Title: RPS28 (Small ribosomal subunit protein eS28), Sus scrofa

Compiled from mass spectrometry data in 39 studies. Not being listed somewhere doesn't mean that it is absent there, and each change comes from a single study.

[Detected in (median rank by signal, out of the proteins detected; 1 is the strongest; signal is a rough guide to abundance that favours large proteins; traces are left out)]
pancreatic ductal organoids — #130 of 8300 (1 study)
pancreas — #180 of 6500 (2 studies, 43 to 320)
ileum — #140 of 3300 (1 study)
cecum — #170 of 3500 (1 study)
WSL cells — #190 of 3300 (2 studies, 95 to 290)
jejunum — #250 of 3500 (1 study)
distal colon — #250 of 3200 (1 study)
monocyte-derived macrophages — #60 of 170 (1 study)
proximal colon — #280 of 3500 (1 study)
stomach fundus — #240 of 2400 (1 study)
lung — #260 of 2800 (2 studies, 190 to 330)
monocyte-derived macrophages (Sus scrofa with Suid alphaherpesvirus 1) — #73 of 200 (1 study)
skeletal muscle — #170 of 780 (1 study)
monocyte-derived macrophages (Sus scrofa with African swine fever virus) — #100 of 270 (1 study)
muscle satellite cells — #320 of 2700 (1 study)
stomach pylorus — #370 of 3000 (1 study)
skeletal muscle — #360 of 2600 (2 studies)
liver — #440 of 3700 (2 studies, 100 to 780)
airway leukocytes — #380 of 2400 (1 study)
lung — #510 of 4200 (2 studies, 360 to 650)
jejunum (Sus scrofa domesticus with Porcine epidemic diarrhea virus) — #340 of 1300 (1 study)
pituitary gland — #800 of 6400 (1 study)
endometrium — #770 of 5100 (1 study)
left ventricle — #800 of 5000 (1 study)
left atrium — #830 of 5200 (1 study)
right atrium — #890 of 5200 (1 study)
peripheral blood mononuclear cells — #680 of 2800 (1 study)
skeletal muscle (upper arm) — #520 of 1600 (1 study)
triceps brachii muscle — #410 of 950 (1 study)
right ventricle — #960 of 5000 (1 study)
longissimus dorsi muscle — #990 of 5100 (1 study)
jejunum — #520 of 1300 (1 study)
skeletal muscle (thigh) — #640 of 1700 (1 study)
biceps femoris muscle — #480 of 910 (1 study)
lung upper lobe — #860 of 2900 (1 study)
heart — #670 of 1700 (1 study)
lung lower lobe — #940 of 3200 (1 study)
IPEC-J2 cells (Sus scrofa with Salmonella enterica) — #820 of 2100 (1 study)
vocal fold — #730 of 1600 (1 study)
adenohypophysis — #1000 of 2600 (1 study)
duodenum — #1200 of 3500 (1 study)
fermented sausage (Sus scrofa with Lactococcus lactis) — #940 of 1900 (1 study)
cerebral cortex — #1700 of 4600 (1 study)
heart left ventricle — #1400 of 2400 (2 studies, 860 to 1900)
granulosa cells — #2100 of 4300 (1 study)
kidney — #1900 of 3300 (1 study)
caudate nucleus — #2600 of 5100 (1 study)
anterior pituitary cells — #3800 of 6400 (1 study)

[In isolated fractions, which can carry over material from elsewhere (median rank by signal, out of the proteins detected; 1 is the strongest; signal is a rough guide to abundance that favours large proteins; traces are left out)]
liver, microsomes — #42 of 1000 (2 studies, 41 to 43)
liver, microsomes — #190 of 1600 (1 study)
stomach, extracellular matrix — #160 of 560 (1 study)